Autophagy-related protein 101 (ATG101), Homo sapiens [Q9BSB4]

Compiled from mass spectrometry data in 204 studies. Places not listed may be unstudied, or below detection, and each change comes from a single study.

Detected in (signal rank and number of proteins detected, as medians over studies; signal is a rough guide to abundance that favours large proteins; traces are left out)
saliva [#530 of 1000 (1 study)]
head and neck squamous cell carcinoma tumor [#2400 of 9200 (1 study)]
soleus muscle [#2400 of 5800 (1 study)]
monocyte-derived mature dendritic cells [#2300 of 3800 (1 study)]
KM12C cells [#3100 of 6800 (1 study)]
cultured adipocytes [#3000 of 6000 (1 study)]
vertebra bone marrow [#2900 of 5400 (1 study)]
NCI-H660 cells [#3800 of 9500 (1 study)]
TIG-3 cells [#3200 of 6700 (1 study)]
SW480 cells [#3600 of 8200 (4 studies, 2100 to 5200)]
NCI-H292 cells [#3100 of 6000 (1 study)]
HFFF-TERT fibroblasts (Homo sapiens with human cytomegalovirus) [#3100 of 5800 (1 study)]
KM12SM cells [#3400 of 6700 (1 study)]
BT-549 cells [#3500 of 7000 (1 study)]
EA.hy926 cells [#3700 of 7900 (2 studies, 3400 to 4100)]
skin fibroblasts [#3600 of 7300 (2 studies, 2900 to 4400)]
melanoma cells [#3800 of 7400 (1 study)]
SK-OV-3 cells [#3100 of 4800 (1 study)]
HepG2 cells [#4100 of 8200 (3 studies, 3600 to 5700)]
T47D cells [#3800 of 6900 (1 study)]
ovarian tumor [#4300 of 8900 (1 study)]
SW620 cells [#3900 of 7300 (2 studies, 2800 to 5000)]
Huh7 cells [#4100 of 8200 (3 studies, 3400 to 5200)]
MM.1S cells [#3800 of 7000 (3 studies, 3800 to 4700)]
iPSC-derived endothelial cells [#3800 of 6700 (1 study)]
A673 cells [#3700 of 6300 (1 study)]
trophectoderm-like cells [#4400 of 8600 (1 study)]
MCF7 and T47D cells [#4100 of 7400 (1 study)]
cardiac endothelial cells [#4400 of 8400 (1 study)]
Flp-In T-REx 293 cells [#4300 of 8300 (1 study)]
A375R cells [#3600 of 5600 (1 study)]
white matter [#4000 of 6900 (1 study)]
MFM223 and MDA-MB-231 cells [#4000 of 6900 (1 study)]
SUM159PT cells [#3900 of 6400 (1 study)]
dermal fibroblasts [#3700 of 5800 (2 studies, 3500 to 3900)]
H1299 cells [#4200 of 7500 (2 studies, 3600 to 4900)]
1321N1 cells [#5100 of 11000 (1 study)]
iPSC-derived midbrain dopaminergic neurons [#4000 of 6800 (2 studies, 3700 to 4300)]
LM2 cells [#4100 of 7100 (1 study)]
DLD-1 cells [#4700 of 9300 (2 studies, 4500 to 5000)]
VCaP cells [#4100 of 7100 (1 study)]
HEK293 cells [#4500 of 8200 (10 studies, middle half 3800 to 5400)]
bronchial epithelial cells [#3700 of 5500 (1 study)]
HT-29 cells [#4800 of 9100 (3 studies, 4600 to 5900)]
aortic endothelial cells [#4600 of 8600 (1 study)]
MV4-11 cells [#4300 of 7400 (3 studies, 4100 to 4400)]
brain endothelial cells [#4600 of 8500 (1 study)]
A2780 cells [#4300 of 7300 (1 study)]
skin organoid epidermis [#4200 of 7100 (1 study)]
THP-1 macrophages [#4000 of 6300 (2 studies, 3500 to 4500)]
PC-3 cells [#4500 of 7900 (2 studies, 4300 to 4700)]
Jurkat cells [#4400 of 7500 (4 studies, 4100 to 4800)]
OPM-2 cells [#4600 of 8100 (1 study)]
A549 cells (Homo sapiens with Influenza A virus) [#4700 of 8800 (2 studies, 4200 to 5300)]
HUVEC [#4700 of 8500 (3 studies, 4200 to 4700)]
BT-474 cells [#4500 of 8000 (2 studies, 4000 to 5100)]
SK-MEL-147 cells [#4500 of 8000 (1 study)]
prefrontal cortex [#4700 of 8500 (1 study)]
DAOY cells [#4300 of 7000 (1 study)]
blood outgrowth endothelial cells [#4700 of 8300 (1 study)]
jejunal enteroids [#4200 of 6700 (1 study)]
kidney endothelial cells [#4700 of 8500 (1 study)]
A375 cells [#4300 of 7100 (6 studies, 3700 to 5200)]
valve interstitial cells [#4500 of 7600 (1 study)]
HEK293T cells [#4600 of 8000 (8 studies, middle half 3300 to 4900)]
A549 cells [#4700 of 8100 (5 studies, 3300 to 5500)]
differentiated neural progenitor cells [#4000 of 5900 (1 study)]
induced pluripotent stem cells [#4600 of 7800 (8 studies, middle half 4200 to 4900)]
RKO cells [#4400 of 7300 (1 study)]
Ewing sarcoma cells [#4500 of 7300 (1 study)]
foreskin fibroblasts [#4500 of 7200 (1 study)]
cerebral organoids [#4600 of 7700 (2 studies, 4300 to 4900)]
MDA-MB-231 cells [#5100 of 9300 (3 studies, 4500 to 5800)]
monocyte-derived macrophages [#4000 of 5800 (1 study)]
BLM cells [#4600 of 7700 (1 study)]
lung endothelial cells [#4900 of 8500 (1 study)]
prostate cancer cells [#5200 of 9600 (1 study)]
LPS141 cells [#4800 of 8200 (1 study)]
iPSC-derived cardiomyocytes [#4900 of 8600 (2 studies, 3500 to 6400)]
liver endothelial cells [#4900 of 8400 (1 study)]
LP-1 cells [#4800 of 8100 (1 study)]
HT-1080 cells [#4900 of 8500 (2 studies, 4400 to 5500)]
U2OS cells [#4800 of 8000 (5 studies, 2500 to 5500)]
LNCaP cells [#5000 of 8800 (1 study)]
hESC-derived organoids [#4500 of 7200 (1 study)]
SK-MEL-2 cells [#4300 of 6600 (1 study)]
HaCaT cells [#5100 of 9000 (2 studies, 4800 to 5400)]
A431 cells [#4800 of 7900 (1 study)]
germinal vesicle oocytes [#4200 of 6000 (1 study)]
cancer cell lines [#4600 of 7300 (1 study)]
retinal pigment epithelium [#4600 of 7100 (1 study)]
cholangiocytes [#4700 of 7500 (1 study)]
AML cells [#4500 of 6600 (1 study)]
THP-1 cells [#4400 of 6400 (1 study)]
QBI-293 cells [#4600 of 7000 (1 study)]
breast tumor [#4500 of 6700 (1 study)]
Ramos cells [#4500 of 6600 (1 study)]
HAP1 cells [#4800 of 7600 (5 studies, 4800 to 5600)]
TEX cells [#4600 of 6800 (1 study)]
SK-MEL-28 cells [#5800 of 11000 (1 study)]
iPSC-derived midbrain progenitor cells [#4500 of 6700 (1 study)]
umbilical vein endothelial cells [#4600 of 6700 (1 study)]
MCF-7 cells [#4900 of 7600 (7 studies, 3900 to 5700)]
LS1034 cells [#5000 of 7900 (1 study)]
NCI-H2030 cells [#5000 of 7900 (1 study)]
iPSC-derived astrocytes (Homo sapiens with JC polyomavirus) [#4900 of 7600 (1 study)]
THP-1 macrophages (Homo sapiens with Vaccinia virus) [#4800 of 7200 (1 study)]
SH-SY5Y cells [#5300 of 8900 (6 studies, 3000 to 6300)]
NCI-H1975 cells [#5000 of 7900 (1 study)]
HMC3 cells [#5100 of 8200 (1 study)]
lymphoma cell lines [#5400 of 9100 (1 study)]
IMR-90 cells [#4900 of 7500 (1 study)]
PANC-1 cells [#5100 of 7800 (3 studies, 3600 to 5900)]
NALM-6 cells [#5200 of 8100 (1 study)]
embryoid bodies [#4900 of 7200 (1 study)]
MCF10A cells [#5300 of 8400 (2 studies, 4200 to 6400)]
liver metastasis [#4900 of 7000 (1 study)]
placenta barrier model [#5000 of 7200 (1 study)]
glioma stem cells [#5400 of 8500 (2 studies, 4600 to 6200)]
microglia [#5000 of 7200 (1 study)]
embryonic stem cells [#5700 of 9300 (2 studies, 5500 to 5900)]
WM239A cells [#5000 of 7100 (1 study)]
K562 cells [#5200 of 7700 (8 studies, middle half 4000 to 5300)]
COR-L24 cells [#5400 of 8500 (1 study)]
Flp-In 293 cells [#5200 of 7700 (1 study)]
OV81.2 cells [#5000 of 7200 (1 study)]
SNU-C5 cells [#5300 of 8000 (1 study)]
HCT116 cells [#5500 of 8500 (6 studies, 3600 to 6000)]
SK-N-BE(2) cells [#5200 of 7600 (1 study)]
BE(2)-C cells [#5200 of 7400 (1 study)]
OCI-Ly1 cells [#5400 of 7900 (1 study)]
SNU-C5 cells (Homo sapiens with Escherichia coli) [#5800 of 9100 (1 study)]
MEL202 R625G-DEG cells [#5500 of 7900 (1 study)]
MDA-MB-468 cells [#6500 of 11000 (1 study)]
SW1463 cells [#5900 of 8600 (1 study)]
HEK293 Flp-In cells [#5800 of 8400 (1 study)]
T-REx-293 cells [#6100 of 8900 (1 study)]
kidney tubular epithelial cells [#6200 of 9200 (1 study)]
PSN1 cells [#6100 of 8900 (1 study)]
lung [#6700 of 9800 (2 studies, 6000 to 7400)]
LS180 cells [#7100 of 11000 (1 study)]

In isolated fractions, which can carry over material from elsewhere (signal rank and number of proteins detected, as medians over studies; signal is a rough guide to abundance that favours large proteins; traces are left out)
A549 cells, late endosomes (Homo sapiens with Influenza A virus) [#2000 of 7200 (1 study)]

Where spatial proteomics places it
cytosol [U2OS cells, HEK293 cells, SGBS adipocytes, SGBS preadipocytes, A549 cells]

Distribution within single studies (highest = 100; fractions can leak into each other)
adipocytes 100, white adipose tissue 48, stromal vascular fraction 32
HuH-6 cells 100, HLE cells 77, HLF cells 72, Hep3B cells 71, down to SNU-387 cells 30
SK-MEL-2 cells 100, SK-MEL-147 cells 76, BLM cells 68, LPS141 cells 68, down to K562 cells 46
Huh-6 cells 100, HLE cells 76, HLF cells 72, Hep3B cells 71, down to SNU-387 cells 30

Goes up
cultured human cells | FBL knockdown vs scrambled control, 96 h | 1.3× (n=3)
human HCT116 colorectal cancer cells | BRG1 knockout after 8 months vs early time point | 1.8× (n=2)
human HCT116 cells with auxin-inducible degron-tagged UPF1 | auxin-induced UPF1 depletion (24 h) vs DMSO | 1.6× (n=4)
human HFFF-TERT fibroblasts | MG132 (from 2 h after infection) vs no MG132, in vaccinia virus infection at 12 h | 1.8× (n=3)
human HT-1080 fibrosarcoma cells | elesclomol with CuCl2 vs vehicle (DMSO) | 1.8× (n=3)
human Huh7 cells | 10 µM DUBTAC A1 (48 h) vs DMSO | 1.5× (n=3)
human LNCaP cells grown in charcoal-stripped serum medium | 10 nM R1881 vs ethanol vehicle | 2.3× (n=3)
human MCF10A cells | TGF-β1 (10 days) vs untreated | 1.5× (n=2)
human MCF-7 breast cancer cells | FGF2 (24 h) vs control | 1.9× (n=3)
human MCF-7 breast cancer cells | FGF4 (24 h) vs control | 1.7× (n=3)
human MDA-MB-231 breast cancer cells | palbociclib (7 days) vs DMSO, in serum-containing medium | 1.3× (n=2)
human SW1222 colorectal cancer cells | acidic pH 6.4 vs pH 7.4, both in hypoxia | 2.3× (n=3)
human VCaP prostate cancer cells after 2 days in hormone-deprived medium | 1 nM R1881 for 28 h vs DMSO | 2.3× (n=3)

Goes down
BRAF-inhibitor-resistant human A375R melanoma cells selected with PLX4032 | CR-1-31-B (10 nM, 36 h) vs DMSO | 1.6× (n=4)
primary normal human bronchial epithelial cells (NHBE) grown in culture | SARS-CoV infection vs mock, both vehicle-treated | 2.3× (n=6)
human neural stem cells differentiated in culture for 14 days vs human neural stem cells in culture | 14 days of differentiation (PBS) vs undifferentiated | 1.7× (n=3)
embryoid bodies differentiated from human HS980 embryonic stem cells vs human HS980 embryonic stem cells | embryoid body differentiation vs undifferentiated stem cells | 1.3× (n=3)
human HCT116 cells | indisulam (24 h) vs DMSO | 5.8× (n=6)
human hiPSC-derived Ngn2-induced neurons vs human hiPSCs | Ngn2-induced neurons (18 days) vs hiPSCs | 2.2× (n=2)
H9 human embryonic stem cells differentiating into induced neurons by NGN2 induction | day 1 vs day 0 of neuronal differentiation | 1.3× (n=2)
H9 human embryonic stem cells differentiating into induced neurons by NGN2 induction | day 2 vs day 0 of neuronal differentiation | 1.6× (n=2)
H9 human embryonic stem cells differentiating into induced neurons by NGN2 induction | day 4 vs day 0 of neuronal differentiation | 2× (n=2)
H9 human embryonic stem cells differentiating into induced neurons by NGN2 induction | day 6 vs day 0 of neuronal differentiation | 1.8× (n=2); this study has 3 more such comparisons
human KOLF2.1J iPSCs differentiated into neurons in culture | day 3 of neuronal differentiation vs undifferentiated iPSCs | 2.1× (n=5)
human KOLF2.1J iPSCs differentiated into neurons in culture | day 10 of neuronal differentiation vs undifferentiated iPSCs | 1.7× (n=5)
human KOLF2.1J iPSCs differentiated into neurons in culture | day 21 of neuronal differentiation vs undifferentiated iPSCs | 2.7× (n=5)
human Ff-I01 iPSCs differentiated into hepatocyte-like cells in 2D culture | day 7 of differentiation vs day 0 iPSCs | 1.4× (n=3)
human Ff-I01 iPSCs differentiated into hepatocyte-like cells in 2D culture | day 9 of differentiation vs day 0 iPSCs | 1.7× (n=3)
human Ff-I01 iPSCs differentiated into hepatocyte-like cells in 2D culture | day 11 of differentiation vs day 0 iPSCs | 1.9× (n=3)
human Ff-I01 iPSCs differentiated into hepatocyte-like cells in 2D culture | day 13 of differentiation vs day 0 iPSCs | 1.9× (n=3); this study has 2 more such comparisons
immortalized human KM155C25 skeletal muscle satellite cells | differentiation day 1 (24 h) vs proliferating myoblasts (day -1) | 1.3× (n=3)
human LX2 hepatic stellate cells | A-83-01 vs no inhibitor, both with TGFb | 2.1× (n=3)
human MCF7 breast cancer cells | tamoxifen-resistant (TAMR) vs parental, both serum-starved and unstimulated | 2.1× (n=3)
human NB1 neuroblastoma cells | ALKAL2 with lorlatinib vs ALKAL2 alone, 24 h | 1.4× (n=2)
primary human hepatocytes in culture | interleukin-6 plus diclofenac vs interleukin-6 alone (6 h) | 1.5× (n=3)
human ReNcell neural stem cells differentiated into neurons | day 3 vs day 0 of neuronal induction, 2D culture | 1.5× (n=2)
human ReNcell neural stem cells differentiated into neurons | day 8 vs day 0 of neuronal induction, 2D culture | 1.3× (n=2)
human ReNcell neural stem cells differentiated into neurons | day 18 vs day 0 of neuronal induction, 2D culture | 1.3× (n=2)
human SKOV3-IP1 ovarian cancer cells | 500 nM decitabine vs untreated | quantified only in control (n=3)
PMA-differentiated human THP-1 macrophages | MVA infection (12 h) vs mock-infected (12 h) | 1.4× (n=2)
PMA-differentiated human THP-1 macrophages | MVA infection with cytosine arabinoside (12 h) vs mock-infected (12 h) | 1.3× (n=2)

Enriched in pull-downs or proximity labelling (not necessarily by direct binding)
anti-HA affinity purifications from human cells stably expressing HA-tagged constructs | C-terminally tagged ULK1 pull-down vs HA-miniTURBO-GFP | 20× (n=3)
anti-HA affinity purifications from human cells stably expressing HA-tagged constructs | N-terminally tagged ATG13 pull-down vs HA-miniTURBO-GFP | 8× (n=3)
anti-HA affinity purifications from human cells stably expressing HA-tagged constructs | C-terminally tagged ATG13 pull-down vs HA-miniTURBO-GFP | 6.6× (n=3)
anti-HA affinity purifications from human cells stably expressing HA-tagged constructs | N-terminally tagged ATG101 pull-down vs HA-miniTURBO-GFP | 13× (n=3); this study has 3 more such comparisons
GFP-Trap pull-downs from doxycycline-induced human Flp-In T-REx 293 cells | GFP-FIP200 pull-down vs GFP alone, complete medium | 420× (n=3)
GFP-Trap pull-downs from doxycycline-induced human Flp-In T-REx 293 cells | GFP-FIP200 pull-down vs GFP alone, EBSS starvation for 2 h | 510× (n=3)
APEX2 proximity-labelling streptavidin pull-downs from human HEK293 Flp-In T-REx cells | APEX2-ULK1 vs APEX2 alone, both with non-targeting siRNA | 5.7× (n=3)
APEX2 proximity-labelling streptavidin pull-downs from human HEK293 Flp-In T-REx cells | APEX2-ULK1 vs APEX2 alone, both with FIP200 siRNA | 4.6× (n=3)
APEX2 proximity-labelling streptavidin pull-downs from human U2OS Flp-In T-REx cells expressing mitochondria-anchored FRB-FIS1 | APEX2-ULK1 wild type vs APEX2 alone, both tethered to mitochondria | 5.4× (n=3)
APEX2 proximity-labelling streptavidin pull-downs from human U2OS Flp-In T-REx cells expressing mitochondria-anchored FRB-FIS1 | APEX2-ULK1-K46I vs APEX2 alone, both tethered to mitochondria | 11× (n=3)

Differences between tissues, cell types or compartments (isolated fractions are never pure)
Homo sapiens A549 cells | late vs early endosomes, infected without amphotericin B | 2.7× higher (n=3)
Homo sapiens | primary adipocytes vs stromal vascular fraction | 3.1× higher (n=7)
Homo sapiens CD4+ T cells | nucleus vs cytosol, resting cells | 2.5× lower (n=3)
Homo sapiens CD4+ T cells | membrane/organelle fraction vs cytosol, resting cells | 1.8× lower (n=3)
Homo sapiens | cultured fibroblasts vs cultured keratinocytes | quantified only in fibroblasts (n=5)
Homo sapiens | whole adipose tissue vs stromal vascular fraction | 1.6× higher (n=7)